## ela2l (pancreatic elastase II), Danio rerio

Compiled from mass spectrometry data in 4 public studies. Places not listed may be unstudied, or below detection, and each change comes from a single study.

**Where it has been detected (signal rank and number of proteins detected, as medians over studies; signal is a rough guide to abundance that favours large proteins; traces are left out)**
- gastrointestinal tract | no. 5 of 1700 (1 study)
- testis | no. 680 of 1100 (1 study)
- liver | no. 2600 of 5200 (1 study)

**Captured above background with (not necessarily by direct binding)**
- AHA-labeled (4 mM, 48 h) vs unlabeled control, in BONCAT (DBCO-agarose click) pull-downs from whole zebrafish larvae: 4.6-fold (n=3)